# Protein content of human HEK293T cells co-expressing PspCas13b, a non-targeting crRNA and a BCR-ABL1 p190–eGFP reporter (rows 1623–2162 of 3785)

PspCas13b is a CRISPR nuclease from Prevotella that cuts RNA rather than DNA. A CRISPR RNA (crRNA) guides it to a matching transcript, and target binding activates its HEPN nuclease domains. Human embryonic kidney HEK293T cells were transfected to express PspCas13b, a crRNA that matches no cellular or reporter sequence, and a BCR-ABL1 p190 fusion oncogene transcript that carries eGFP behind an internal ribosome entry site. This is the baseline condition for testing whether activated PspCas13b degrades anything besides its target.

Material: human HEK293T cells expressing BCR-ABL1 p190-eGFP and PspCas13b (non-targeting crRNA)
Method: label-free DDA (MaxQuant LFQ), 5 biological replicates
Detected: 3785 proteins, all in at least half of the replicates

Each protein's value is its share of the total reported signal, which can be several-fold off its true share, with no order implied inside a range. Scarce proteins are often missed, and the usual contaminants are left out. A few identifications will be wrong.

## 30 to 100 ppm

| gene | protein name |
| --- | --- |
| AAGAB | Alpha- and gamma-adaptin-binding protein p34 |
| AARSD1 | Alanyl-tRNA editing protein Aarsd1 |
| AATF | Protein AATF |
| ABHD14B | Putative protein-lysine deacylase ABHD14B |
| ACAA1 | 3-ketoacyl-CoA thiolase, peroxisomal |
| ACAA2 | 3-ketoacyl-CoA thiolase, mitochondrial |
| ACAD11 | Acyl-CoA dehydrogenase family member 11 |
| ACAD9 | Complex I assembly factor ACAD9, mitochondrial |
| ACADSB | Short/branched chain specific acyl-CoA dehydrogenase, mitochondrial |
| ACO1 | Cytoplasmic aconitate hydratase |
| ACOT1/ACOT2 | Acyl-coenzyme A thioesterase 1 |
| ACOT13 | Acyl-coenzyme A thioesterase 13 |
| ACYP1 | Acylphosphatase-1 |
| ADK | Adenosine kinase |
| AK6 | Adenylate kinase isoenzyme 6 |
| AKAP8L | A-kinase anchor protein 8-like |
| ALDH3A2 | Aldehyde dehydrogenase family 3 member A2 |
| ALDH6A1 | Methylmalonate-semialdehyde/malonate-semialdehyde dehydrogenase [acylating], mitochondrial |
| ALG6 | Dolichyl pyrophosphate Man9GlcNAc2 alpha-1,3-glucosyltransferase |
| ALKBH5 | RNA demethylase ALKBH5 |
| ANAPC7 | Anaphase-promoting complex subunit 7 |
| ANKRD17 | Ankyrin repeat domain-containing protein 17 |
| ANXA4 | Annexin A4 |
| AP1G1 | AP-1 complex subunit gamma-1 |
| AP1M1 | AP-1 complex subunit mu-1 |
| AP2A2 | AP-2 complex subunit alpha-2 |
| AP2M1 | AP-2 complex subunit mu |
| AP2S1 | AP-2 complex subunit sigma |
| AP3B1 | AP-3 complex subunit beta-1 |
| APPL1 | DCC-interacting protein 13-alpha |
| ARF6 | ADP-ribosylation factor 6 |
| ARMT1 | Damage-control phosphatase ARMT1 |
| ARPC1A | Actin-related protein 2/3 complex subunit 1A |
| ARPC5L | Actin-related protein 2/3 complex subunit 5-like protein |
| ATG4B | Cysteine protease ATG4B |
| ATP6AP1 | V-type proton ATPase subunit S1 |
| ATP6V0D1 | V-type proton ATPase subunit d 1 |
| ATP6V1C1 | V-type proton ATPase subunit C 1 |
| ATP6V1G1 | V-type proton ATPase subunit G 1 |
| ATXN2L | Ataxin-2-like protein |
| AURKB | Aurora kinase B |
| BABAM2 | BRISC and BRCA1-A complex member 2 |
| BACC1 | BPTF-associated chromatin complex component 1 |
| BAX | Apoptosis regulator BAX |
| BCAT2 | Branched-chain-amino-acid aminotransferase, mitochondrial |
| BLVRB | Flavin reductase (NADPH) |
| BMS1 | Ribosome biogenesis protein BMS1 homolog |
| BRCC3 | Lys-63-specific deubiquitinase BRCC36 |
| BRD2 | Bromodomain-containing protein 2 |
| BRD3 | Bromodomain-containing protein 3 |
| BUD31 | Protein BUD31 homolog |
| C19orf53 | Leydig cell tumor 10 kDa protein homolog |
| C9orf78 | Splicing factor C9orf78 |
| CADM1 | Cell adhesion molecule 1 |
| CARS1 | Cysteine--tRNA ligase, cytoplasmic |
| CAT | Catalase |
| CBFB | Core-binding factor subunit beta |
| CCAR1 | Cell division cycle and apoptosis regulator protein 1 |
| CCDC12 | Coiled-coil domain-containing protein 12 |
| CCDC6 | Coiled-coil domain-containing protein 6 |
| CCDC97 | Coiled-coil domain-containing protein 97 |
| CCNB1 | G2/mitotic-specific cyclin-B1 |
| CD2BP2 | CD2 antigen cytoplasmic tail-binding protein 2 |
| CD47 | Leukocyte surface antigen CD47 |
| CD59 | CD59 glycoprotein |
| CDC123 | Translation initiation factor eIF2 assembly protein |
| CDC45 | Cell division control protein 45 homolog |
| CDK5 | Cyclin-dependent kinase 5 |
| CEBPZ | CCAAT/enhancer-binding protein zeta |
| CELF1 | CUGBP Elav-like family member 1 |
| CFAP20 | Cilia- and flagella-associated protein 20 |
| CFAP298 | Cilia- and flagella-associated protein 298 |
| CGGBP1 | CGG triplet repeat-binding protein 1 |
| CHAMP1 | Chromosome alignment-maintaining phosphoprotein 1 |
| CHCHD10 | Coiled-coil-helix-coiled-coil-helix domain-containing protein 10, mitochondrial |
| CHML | Rab proteins geranylgeranyltransferase component A 2 |
| CHMP3 | Charged multivesicular body protein 3 |
| CHMP5 | Charged multivesicular body protein 5 |
| CHUK | Inhibitor of nuclear factor kappa-B kinase subunit alpha |
| CIAO1 | Probable cytosolic iron-sulfur protein assembly protein CIAO1 |
| CIP2A | Protein CIP2A |
| CKAP2 | Cytoskeleton-associated protein 2 |
| CKS1B | Cyclin-dependent kinases regulatory subunit 1 |
| CLINT1 | Clathrin interactor 1 |
| CLPB | Mitochondrial disaggregase |
| CLPX | ATP-dependent clpX-like chaperone, mitochondrial |
| CLUH | Clustered mitochondria protein homolog |
| CMBL | Carboxymethylenebutenolidase homolog |
| CNOT3 | CCR4-NOT transcription complex subunit 3 |
| CNOT9 | CCR4-NOT transcription complex subunit 9 |
| COA3 | Cytochrome c oxidase assembly factor 3 homolog, mitochondrial |
| COASY | Bifunctional coenzyme A synthase |
| COPG2 | Coatomer subunit gamma-2 |
| COPS7B | COP9 signalosome complex subunit 7b |
| COX15 | Heme A synthase COX15 |
| CPSF7 | Cleavage and polyadenylation specificity factor subunit 7 |
| CPT2 | Carnitine O-palmitoyltransferase 2, mitochondrial |
| CPVL | Probable serine carboxypeptidase CPVL |
| CRK | Adapter molecule crk |
| CSK | Tyrosine-protein kinase CSK |
| CSNK1E | Casein kinase I isoform epsilon |
| CTH | Cystathionine gamma-lyase |
| CTNNA1 | Catenin alpha-1 |
| CTPS2 | CTP synthase 2 |
| CTR9 | RNA polymerase-associated protein CTR9 homolog |
| CUL3 | Cullin-3 |
| CWC27 | Spliceosome-associated protein CWC27 homolog |
| CYB5A | Cytochrome b5 |
| CYB5R1 | NADH-cytochrome b5 reductase 1 |
| DAGLB | Diacylglycerol lipase-beta |
| DARS2 | Aspartate--tRNA ligase, mitochondrial |
| DBNL | Drebrin-like protein |
| DCAF13 | DDB1- and CUL4-associated factor 13 |
| DCAF7 | DDB1- and CUL4-associated factor 7 |
| DCP1A | mRNA-decapping enzyme 1A |
| DCPS | m7GpppX diphosphatase |
| DCXR | L-xylulose reductase |
| DDI2 | Protein DDI1 homolog 2 |
| DDX20 | Probable ATP-dependent RNA helicase DDX20 |
| DDX46 | Probable ATP-dependent RNA helicase DDX46 |
| DDX50 | ATP-dependent RNA helicase DDX50 |
| DDX52 | Probable ATP-dependent RNA helicase DDX52 |
| DHRS7 | Dehydrogenase/reductase SDR family member 7 |
| DHX16 | Pre-mRNA-splicing factor ATP-dependent RNA helicase DHX16 |
| DHX36 | ATP-dependent DNA/RNA helicase DHX36 |
| DIAPH1 | Protein diaphanous homolog 1 |
| DNAAF5 | Dynein axonemal assembly factor 5 |
| DNAJA3 | DnaJ homolog subfamily A member 3, mitochondrial |
| DNAJB11 | DnaJ homolog subfamily B member 11 |
| DNAJC2 | DnaJ homolog subfamily C member 2 |
| DNM1L | Dynamin-1-like protein |
| DNTTIP2 | Deoxynucleotidyltransferase terminal-interacting protein 2 |
| DPH5 | Diphthine methyl ester synthase |
| DRAP1 | Dr1-associated corepressor |
| DRG2 | Developmentally-regulated GTP-binding protein 2 |
| DSG2 | Desmoglein-2 |
| DTD1 | D-aminoacyl-tRNA deacylase 1 |
| DUSP3 | Dual specificity protein phosphatase 3 |
| ECHDC1 | Ethylmalonyl-CoA decarboxylase |
| ECI2 | Enoyl-CoA delta isomerase 2 |
| ECPAS | Proteasome adapter and scaffold protein ECM29 |
| ECT2 | Protein ECT2 |
| EDC3 | Enhancer of mRNA-decapping protein 3 |
| EIF2AK2 | Interferon-induced, double-stranded RNA-activated protein kinase |
| EIF2B1 | Translation initiation factor eIF2B subunit alpha |
| EIF2B4 | Translation initiation factor eIF2B subunit delta |
| EIF4E2 | Eukaryotic translation initiation factor 4E type 2 |
| ELP1 | Elongator complex protein 1 |
| ELP3 | Elongator complex protein 3 |
| EMC1 | ER membrane protein complex subunit 1 |
| EMC2 | ER membrane protein complex subunit 2 |
| EMC7 | Endoplasmic reticulum membrane protein complex subunit 7 |
| EMC8 | ER membrane protein complex subunit 8 |
| EML4 | Echinoderm microtubule-associated protein-like 4 |
| ENO2 | Gamma-enolase |
| EPB41 | Protein 4.1 |
| EXOSC1 | Exosome complex component CSL4 |
| EXOSC10 | Exosome complex component 10 |
| EXOSC3 | Exosome complex component RRP40 |
| EXOSC4 | Exosome complex component RRP41 |
| EXOSC6 | Exosome complex component MTR3 |
| EXOSC9 | Exosome complex component RRP45 |
| FAF1 | FAS-associated factor 1 |
| FAM136A | Protein FAM136A |
| FANCI | Fanconi anemia group I protein |
| FIP1L1 | Pre-mRNA 3'-end-processing factor FIP1 |
| FKBP10 | Peptidyl-prolyl cis-trans isomerase FKBP10 |
| FKBP8 | Peptidyl-prolyl cis-trans isomerase FKBP8 |
| FMR1 | Fragile X messenger ribonucleoprotein 1 |
| FNTA | Protein farnesyltransferase/geranylgeranyltransferase type-1 subunit alpha |
| FTH1 | Ferritin heavy chain |
| GALK1 | Galactokinase |
| GAMT | Guanidinoacetate N-methyltransferase |
| GAPVD1 | GTPase-activating protein and VPS9 domain-containing protein 1 |
| GEMIN4 | Gem-associated protein 4 |
| GEMIN5 | Gem-associated protein 5 |
| GFM1 | Elongation factor G, mitochondrial |
| GGA1 | ADP-ribosylation factor-binding protein GGA1 |
| GGCT | Gamma-glutamylcyclotransferase |
| GGH | Gamma-glutamyl hydrolase |
| GID8 | Glucose-induced degradation protein 8 homolog |
| GIPC1 | PDZ domain-containing protein GIPC1 |
| GMPPB | Mannose-1-phosphate guanylyltransferase catalytic subunit beta |
| GMPR2 | GMP reductase 2 |
| GNAS | Guanine nucleotide-binding protein G(s) subunit alpha isoforms short |
| GNL3L | Guanine nucleotide-binding protein-like 3-like protein |
| GNPAT | Dihydroxyacetone phosphate acyltransferase |
| GPKOW | G-patch domain and KOW motifs-containing protein |
| GPX4 | Phospholipid hydroperoxide glutathione peroxidase GPX4 |
| GPX8 | Probable glutathione peroxidase 8 |
| GSS | Glutathione synthetase |
| GTF2F1 | General transcription factor IIF subunit 1 |
| GTF2F2 | General transcription factor IIF subunit 2 |
| GTF3C4 | General transcription factor 3C polypeptide 4 |
| GTF3C5 | General transcription factor 3C polypeptide 5 |
| GTPBP10 | GTP-binding protein 10 |
| GYS1 | Glycogen [starch] synthase, muscle |
| H3BN98 | 40S ribosomal protein S15a |
| HAX1 | HCLS1-associated protein X-1 |
| HDDC2 | 5'-deoxynucleotidase HDDC2 |
| HDGFL2 | Hepatoma-derived growth factor-related protein 2 |
| HEATR3 | HEAT repeat-containing protein 3 |
| HEBP1 | Heme-binding protein 1 |
| HEBP2 | Heme-binding protein 2 |
| HEXB | Beta-hexosaminidase subunit beta |
| HEXIM1 | Protein HEXIM1 |
| HIBADH | 3-hydroxyisobutyrate dehydrogenase, mitochondrial |
| HMGN1 | Non-histone chromosomal protein HMG-14 |
| HNRNPLL | Heterogeneous nuclear ribonucleoprotein L-like |
| HSDL2 | Hydroxysteroid dehydrogenase-like protein 2 |
| HSPA14 | Heat shock 70 kDa protein 14 |
| ILKAP | Integrin-linked kinase-associated serine/threonine phosphatase 2C |
| ILVBL | 2-hydroxyacyl-CoA lyase 2 |
| INCENP | Inner centromere protein |
| INTS3 | Integrator complex subunit 3 |
| IPO11 | Importin-11 |
| IPO8 | Importin-8 |
| IRF2BP2 | Interferon regulatory factor 2-binding protein 2 |
| ISOC2 | Isochorismatase domain-containing protein 2 |
| JMJD6 | Bifunctional arginine demethylase and lysyl-hydroxylase JMJD6 |
| JUP | Junction plakoglobin |
| KDM3B | Lysine-specific demethylase 3B |
| KIF11 | Kinesin-like protein KIF11 |
| KIF2A | Kinesin-like protein KIF2A |
| KLC1 | Kinesin light chain 1 |
| KPNA1 | Importin subunit alpha-5 |
| KRR1 | KRR1 small subunit processome component homolog |
| KRT8 | Keratin, type II cytoskeletal 8 |
| LAMP1 | Lysosome-associated membrane glycoprotein 1 |
| LAMTOR1 | Ragulator complex protein LAMTOR1 |
| LANCL1 | Glutathione S-transferase LANCL1 |
| LARP4 | La-related protein 4 |
| LAS1L | Ribosomal biogenesis protein LAS1L |
| LIN28B | Protein lin-28 homolog B |
| LLPH | Protein LLP homolog |
| LRCH3 | DISP complex protein LRCH3 |
| LRPAP1 | Alpha-2-macroglobulin receptor-associated protein |
| LRWD1 | Leucine-rich repeat and WD repeat-containing protein 1 |
| LSM1 | U6 snRNA-associated Sm-like protein LSm1 |
| LSM14A | Protein LSM14 homolog A |
| LTV1 | Protein LTV1 homolog |
| LUC7L | Putative RNA-binding protein Luc7-like 1 |
| LYPLAL1 | Lysophospholipase-like protein 1 |
| LYRM7 | Complex III assembly factor LYRM7 |
| LZIC | Protein LZIC |
| MACROD1 | ADP-ribose glycohydrolase MACROD1 |
| MAIP1 | m-AAA protease-interacting protein 1, mitochondrial |
| MAP2K1 | Dual specificity mitogen-activated protein kinase kinase 1 |
| MAP2K4 | Dual specificity mitogen-activated protein kinase kinase 4 |
| MAPK3 | Mitogen-activated protein kinase 3 |
| MAT2B | Methionine adenosyltransferase 2 subunit beta |
| MCAT | Malonyl-CoA-acyl carrier protein transacylase, mitochondrial |
| MCCC2 | Methylcrotonoyl-CoA carboxylase beta chain, mitochondrial |
| MDC1 | Mediator of DNA damage checkpoint protein 1 |
| MDN1 | Midasin |
| METTL1 | tRNA (guanine-N(7)-)-methyltransferase |
| MFAP1 | Microfibrillar-associated protein 1 |
| MID1 | E3 ubiquitin-protein ligase Midline-1 |
| MIS18A | Protein Mis18-alpha |
| MLEC | Malectin |
| MMGT1 | ER membrane protein complex subunit 5 |
| MOGS | Mannosyl-oligosaccharide glucosidase |
| MPC2 | Mitochondrial pyruvate carrier 2 |
| MPHOSPH6 | M-phase phosphoprotein 6 |
| MRPL11 | Large ribosomal subunit protein uL11m |
| MRPL15 | Large ribosomal subunit protein uL15m |
| MRPL16 | Large ribosomal subunit protein uL16m |
| MRPL2 | Large ribosomal subunit protein uL2m |
| MRPL3 | Large ribosomal subunit protein uL3m |
| MRPL41 | Large ribosomal subunit protein mL41 |
| MRPL44 | Large ribosomal subunit protein mL44 |
| MRPL45 | Large ribosomal subunit protein mL45 |
| MRPL46 | Large ribosomal subunit protein mL46 |
| MRPL47 | Large ribosomal subunit protein uL29m |
| MRPS10 | Small ribosomal subunit protein uS10m |
| MRPS11 | Small ribosomal subunit protein uS11m |
| MRPS25 | Small ribosomal subunit protein mS25 |
| MRPS26 | Small ribosomal subunit protein mS26 |
| MRPS28 | Small ribosomal subunit protein bS1m |
| MRPS31 | Small ribosomal subunit protein mS31 |
| MRPS5 | Small ribosomal subunit protein uS5m |
| MRPS6 | Small ribosomal subunit protein bS6m |
| MRPS7 | Small ribosomal subunit protein uS7m |
| MRPS9 | Small ribosomal subunit protein uS9m |
| MSH6 | DNA mismatch repair protein Msh6 |
| MSI1 | RNA-binding protein Musashi homolog 1 |
| MTDH | Protein LYRIC |
| MTX1 | Metaxin-1 |
| NAE1 | NEDD8-activating enzyme E1 regulatory subunit |
| NCAPH | Condensin complex subunit 2 |
| NCBP2 | Nuclear cap-binding protein subunit 2 |
| NCOA5 | Nuclear receptor coactivator 5 |
| NCOR1 | Nuclear receptor corepressor 1 |
| NCSTN | Nicastrin |
| NDRG1 | Protein NDRG1 |
| NDUFA11 | NADH dehydrogenase [ubiquinone] 1 alpha subcomplex subunit 11 |
| NDUFA2 | NADH dehydrogenase [ubiquinone] 1 alpha subcomplex subunit 2 |
| NDUFAF2 | NADH dehydrogenase [ubiquinone] 1 alpha subcomplex assembly factor 2 |
| NDUFB4 | NADH dehydrogenase [ubiquinone] 1 beta subcomplex subunit 4 |
| NDUFC2/NDUFC2-KCTD14 | NADH dehydrogenase [ubiquinone] 1 subunit C2 |
| NDUFS5 | NADH dehydrogenase [ubiquinone] iron-sulfur protein 5 |
| NDUFS8 | NADH dehydrogenase [ubiquinone] iron-sulfur protein 8, mitochondrial |
| NHERF1 | Na(+)/H(+) exchange regulatory cofactor NHE-RF1 |
| NIF3L1 | NIF3-like protein 1 |
| NIPSNAP2 | Protein NipSnap homolog 2 |
| NIPSNAP3A | Protein NipSnap homolog 3A |
| NKRF | NF-kappa-B-repressing factor |
| NLN | Neurolysin, mitochondrial |
| NOL11 | Nucleolar protein 11 |
| NOL6 | Nucleolar protein 6 |
| NOL7 | U3 small nucleolar RNA-associated protein NOL7 |
| NOMO2/NOMO3 | BOS complex subunit NOMO2 |
| NOP10 | H/ACA ribonucleoprotein complex subunit 3 |
| NOP16 | Nucleolar protein 16 |
| NOSIP | Nitric oxide synthase-interacting protein |
| NPLOC4 | Nuclear protein localization protein 4 homolog |
| NRDC | Nardilysin |
| NT5DC2 | 5'-nucleotidase domain-containing protein 2 |
| NTMT1 | N-terminal Xaa-Pro-Lys N-methyltransferase 1 |
| NUCB2 | Nucleobindin-2 |
| NUDCD2 | NudC domain-containing protein 2 |
| NUDT2 | Bis(5'-nucleosyl)-tetraphosphatase [asymmetrical] |
| NUF2 | Kinetochore protein Nuf2 |
| NUP107 | Nuclear pore complex protein Nup107 |
| NUP153 | Nuclear pore complex protein Nup153 |
| NUP160 | Nuclear pore complex protein Nup160 |
| NUP37 | Nucleoporin Nup37 |
| NUP50 | Nuclear pore complex protein Nup50 |
| NUP54 | Nucleoporin p54 |
| NUP58 | Nucleoporin p58/p45 |
| NUP85 | Nuclear pore complex protein Nup85 |
| NUP98 | Nuclear pore complex protein Nup98-Nup96 |
| NVL | Nuclear valosin-containing protein-like |
| NXF1 | Nuclear RNA export factor 1 |
| OGDH | 2-oxoglutarate dehydrogenase complex component E1 |
| OGFOD1 | Prolyl 3-hydroxylase OGFOD1 |
| OGT | UDP-N-acetylglucosamine--peptide N-acetylglucosaminyltransferase 110 kDa subunit |
| ORC2 | Origin recognition complex subunit 2 |
| ORC4 | Origin recognition complex subunit 4 |
| OXSR1 | Serine/threonine-protein kinase OSR1 |
| P4HA1 | Prolyl 4-hydroxylase subunit alpha-1 |
| PALS2 | Protein PALS2 |
| PAPOLA | Poly(A) polymerase alpha |
| PBDC1 | Protein PBDC1 |
| PCID2 | PCI domain-containing protein 2 |
| PDCD11 | Protein RRP5 homolog |
| PDCD4 | Programmed cell death protein 4 |
| PDCL3 | Phosducin-like protein 3 |
| PDE6D | Retinal rod rhodopsin-sensitive cGMP 3',5'-cyclic phosphodiesterase subunit delta |
| PDHX | Pyruvate dehydrogenase protein X component, mitochondrial |
| PDS5A | Sister chromatid cohesion protein PDS5 homolog A |
| PDS5B | Sister chromatid cohesion protein PDS5 homolog B |
| PDXK | Pyridoxal kinase |
| PEA15 | Astrocytic phosphoprotein PEA-15 |
| PEF1 | Peflin |
| PEPD | Xaa-Pro dipeptidase |
| PGLS | 6-phosphogluconolactonase |
| PGM2 | Phosphopentomutase |
| PICALM | Phosphatidylinositol-binding clathrin assembly protein |
| PIR | Pirin |
| PITHD1 | PITH domain-containing protein 1 |
| PLAA | Phospholipase A-2-activating protein |
| PLCG1 | 1-phosphatidylinositol 4,5-bisphosphate phosphodiesterase gamma-1 |
| PLS1 | Plastin-1 |
| PNPO | Pyridoxine-5'-phosphate oxidase |
| PNPT1 | Polyribonucleotide nucleotidyltransferase 1, mitochondrial |
| POLA2 | DNA polymerase alpha subunit B |
| POLD1 | DNA polymerase delta catalytic subunit |
| POLDIP3 | Polymerase delta-interacting protein 3 |
| POLR1B | DNA-directed RNA polymerase I subunit RPA2 |
| POLR1D | DNA-directed RNA polymerases I and III subunit RPAC2 |
| POLR2A | DNA-directed RNA polymerase II subunit RPB1 |
| POLR2B | DNA-directed RNA polymerase II subunit RPB2 |
| POLR2E | DNA-directed RNA polymerases I, II, and III subunit RPABC1 |
| POLR2I | DNA-directed RNA polymerase II subunit RPB9 |
| PPAN | Suppressor of SWI4 1 homolog |
| PPID | Peptidyl-prolyl cis-trans isomerase D |
| PPIE | Peptidyl-prolyl cis-trans isomerase E |
| PPIL4 | Peptidyl-prolyl cis-trans isomerase-like 4 |
| PPM1F | Protein phosphatase 1F |
| PPP2R1B | Serine/threonine-protein phosphatase 2A 65 kDa regulatory subunit A beta isoform |
| PPP3R1 | Calcineurin subunit B type 1 |
| PPP4R3A | Serine/threonine-protein phosphatase 4 regulatory subunit 3A |
| PPT1 | Palmitoyl-protein thioesterase 1 |
| PQBP1 | Polyglutamine-binding protein 1 |
| PRAF2 | PRA1 family protein 2 |
| PREP | Prolyl endopeptidase |
| PRIM1 | DNA primase small subunit |
| PRIM2 | DNA primase large subunit |
| PRKAA2 | 5'-AMP-activated protein kinase catalytic subunit alpha-2 |
| PRKAG1 | 5'-AMP-activated protein kinase subunit gamma-1 |
| PRKAR1A | cAMP-dependent protein kinase type I-alpha regulatory subunit |
| PRKRA | Interferon-inducible double-stranded RNA-dependent protein kinase activator A |
| PRMT3 | Protein arginine N-methyltransferase 3 |
| PRP4K | Serine/threonine-protein kinase PRP4 homolog |
| PRPF38A | Pre-mRNA-splicing factor 38A |
| PRRC1 | Protein PRRC1 |
| PRXL2A | Peroxiredoxin-like 2A |
| PSMD9 | 26S proteasome non-ATPase regulatory subunit 9 |
| PSME1 | Proteasome activator complex subunit 1 |
| PSMG3 | Proteasome assembly chaperone 3 |
| PSPH | Phosphoserine phosphatase |
| PTP4A2 | Protein tyrosine phosphatase type IVA 2 |
| PTPN1 | Tyrosine-protein phosphatase non-receptor type 1 |
| PTPN23 | Tyrosine-protein phosphatase non-receptor type 23 |
| PTRH2 | Peptidyl-tRNA hydrolase 2, mitochondrial |
| PUM1 | Pumilio homolog 1 |
| PUM3 | Pumilio homolog 3 |
| PUS7 | Pseudouridylate synthase 7 homolog |
| PYCR3 | Pyrroline-5-carboxylate reductase 3 |
| QDPR | Dihydropteridine reductase |
| QKI | KH domain-containing RNA-binding protein QKI |
| RAB8A | Ras-related protein Rab-8A |
| RABGGTB | Geranylgeranyl transferase type-2 subunit beta |
| RAD21 | Double-strand-break repair protein rad21 homolog |
| RAD23A | UV excision repair protein RAD23 homolog A |
| RANBP3 | Ran-binding protein 3 |
| RAP1GDS1 | Rap1 GTPase-GDP dissociation stimulator 1 |
| RBBP6 | E3 ubiquitin-protein ligase RBBP6 |
| RBM10 | RNA-binding protein 10 |
| RBM12B | RNA-binding protein 12B |
| RBM17 | Splicing factor 45 |
| RBM22 | Pre-mRNA-splicing factor RBM22 |
| RBM28 | RNA-binding protein 28 |
| RCL1 | RNA 3'-terminal phosphate cyclase-like protein |
| RDH11 | Retinol dehydrogenase 11 |
| REXO2 | Oligoribonuclease, mitochondrial |
| RFC2 | Replication factor C subunit 2 |
| RFC4 | Replication factor C subunit 4 |
| RIDA | 2-iminobutanoate/2-iminopropanoate deaminase |
| RIF1 | Telomere-associated protein RIF1 |
| RIOX2 | Ribosomal oxygenase 2 |
| RNASEH2B | Ribonuclease H2 subunit B |
| RNASEH2C | Ribonuclease H2 subunit C |
| RNF126 | E3 ubiquitin-protein ligase RNF126 |
| RPAP3 | RNA polymerase II-associated protein 3 |
| RPIA | Ribose-5-phosphate isomerase |
| RPP30 | Ribonuclease P protein subunit p30 |
| RPRD1B | Regulation of nuclear pre-mRNA domain-containing protein 1B |
| RRAS2 | Ras-related protein R-Ras2 |
| RRBP1 | Ribosome-binding protein 1 |
| RRP1 | Ribosomal RNA processing protein 1 homolog A |
| RRP15 | RRP15-like protein |
| RRP7A | Ribosomal RNA-processing protein 7 homolog A |
| RSU1 | Ras suppressor protein 1 |
| RTCA | RNA 3'-terminal phosphate cyclase |
| S100A11 | Protein S100-A11 |
| SAAL1 | Protein SAAL1 |
| SACM1L | Phosphatidylinositol-3-phosphatase SAC1 |
| SAMHD1 | Deoxynucleoside triphosphate triphosphohydrolase SAMHD1 |
| SART1 | U4/U6.U5 tri-snRNP-associated protein 1 |
| SART3 | Spliceosome associated factor 3, U4/U6 recycling protein |
| SCAF4 | SR-related and CTD-associated factor 4 |
| SCAMP2 | Secretory carrier-associated membrane protein 2 |
| SCARB2 | Lysosome membrane protein 2 |
| SCRIB | Protein scribble homolog |
| SDAD1 | Protein SDA1 homolog |
| SDCBP | Syntenin-1 |
| SDF4 | 45 kDa calcium-binding protein |
| SEC23B | Protein transport protein Sec23B |
| SEC23IP | SEC23-interacting protein |
| SEPHS1 | Selenide, water dikinase 1 |
| SEPTIN6 | Septin-6 |
| SEPTIN9 | Septin-9 |
| SHMT1 | Serine hydroxymethyltransferase, cytosolic |
| SLC25A22 | Mitochondrial glutamate carrier 1 |
| SLC25A4 | ADP/ATP translocase 1 |
| SLK | STE20-like serine/threonine-protein kinase |
| SMARCB1 | SWI/SNF-related matrix-associated actin-dependent regulator of chromatin subfamily B member 1 |
| SMN1 | Survival motor neuron protein |
| SMYD3 | Histone-lysine N-methyltransferase SMYD3 |
| SNX12 | Sorting nexin-12 |
| SNX6 | Sorting nexin-6 |
| SOAT1 | Sterol O-acyltransferase 1 |
| SON | Protein SON |
| SPAG9 | C-Jun-amino-terminal kinase-interacting protein 4 |
| SPC24 | Kinetochore protein Spc24 |
| SPC25 | Kinetochore protein Spc25 |
| SPR | Sepiapterin reductase |
| SRPRA | Signal recognition particle receptor subunit alpha |
| SRSF4 | Serine/arginine-rich splicing factor 4 |
| STT3B | Dolichyl-diphosphooligosaccharide--protein glycosyltransferase subunit STT3B |
| STX4 | Syntaxin-4 |
| SUCLG2 | Succinate--CoA ligase [GDP-forming] subunit beta, mitochondrial |
| SYNJ2BP-COX16 | Cytochrome c oxidase assembly protein COX16 homolog, mitochondrial |
| TARS2 | Threonine--tRNA ligase, mitochondrial |
| TEX10 | Testis-expressed protein 10 |
| TFCP2 | Alpha-globin transcription factor CP2 |
| TFIP11 | Tuftelin-interacting protein 11 |
| THOC6 | THO complex subunit 6 |
| TIGAR | Fructose-2,6-bisphosphatase TIGAR |
| TIMM17B | Mitochondrial import inner membrane translocase subunit Tim17-B |
| TLE1 | Transducin-like enhancer protein 1 |
| TM9SF2 | Transmembrane 9 superfamily member 2 |
| TM9SF3 | Transmembrane 9 superfamily member 3 |
| TMEM14C | Transmembrane protein 14C |
| TMEM205 | Transmembrane protein 205 |
| TMEM214 | Transmembrane protein 214 |
| TOP2B | DNA topoisomerase 2-beta |
| TOR1AIP1 | Torsin-1A-interacting protein 1 |
| TPP1 | Tripeptidyl-peptidase 1 |
| TRAPPC3 | Trafficking protein particle complex subunit 3 |
| TRIP12 | E3 ubiquitin-protein ligase TRIP12 |
| TRIP13 | Pachytene checkpoint protein 2 homolog |
| TRMT1 | tRNA (guanine(26)-N(2))-dimethyltransferase |
| TRMT1L | tRNA (guanine(27)-N(2))-dimethyltransferase |
| TTC1 | Tetratricopeptide repeat protein 1 |
| TTC4 | Tetratricopeptide repeat protein 4 |
| TUBGCP2 | Gamma-tubulin complex component 2 |
| UBLCP1 | Ubiquitin-like domain-containing CTD phosphatase 1 |
| UBQLN2 | Ubiquilin-2 |
| UGP2 | UTP--glucose-1-phosphate uridylyltransferase |
| UNC45A | Protein unc-45 homolog A |
| UNG | Uracil-DNA glycosylase |
| UPF3B | Regulator of nonsense transcripts 3B |
| UQCRQ | Cytochrome b-c1 complex subunit 8 |
| USP9X | Ubiquitin carboxyl-terminal hydrolase 9X |
| UTP14A | U3 small nucleolar RNA-associated protein 14 homolog A |
| UTP3 | Something about silencing protein 10 |
| UTP4 | U3 small nucleolar RNA-associated protein 4 homolog |
| VAMP7 | Vesicle-associated membrane protein 7 |
| VAPB | Vesicle-associated membrane protein-associated protein B/C |
| VPS26A | Vacuolar protein sorting-associated protein 26A |
| VPS4A | Vacuolar protein sorting-associated protein 4A |
| WDR26 | WD repeat-containing protein 26 |
| WDR4 | tRNA (guanine-N(7)-)-methyltransferase non-catalytic subunit WDR4 |
| WDR5 | WD repeat-containing protein 5 |
| WDR6 | tRNA (34-2'-O)-methyltransferase regulator WDR6 |
| WIZ | Protein Wiz |
| WNK1 | Serine/threonine-protein kinase WNK1 |
| XPNPEP1 | Xaa-Pro aminopeptidase 1 |
| XPO6 | Exportin-6 |
| XPO7 | Exportin-7 |
| YARS2 | Tyrosine--tRNA ligase, mitochondrial |
| YES1 | Tyrosine-protein kinase Yes |
| YTHDF3 | YTH domain-containing family protein 3 |
| ZFR | Zinc finger RNA-binding protein |
| ZNF622 | Cytoplasmic 60S subunit biogenesis factor ZNF622 |
| ZW10 | Centromere/kinetochore protein zw10 homolog |
| ZYX | Zyxin |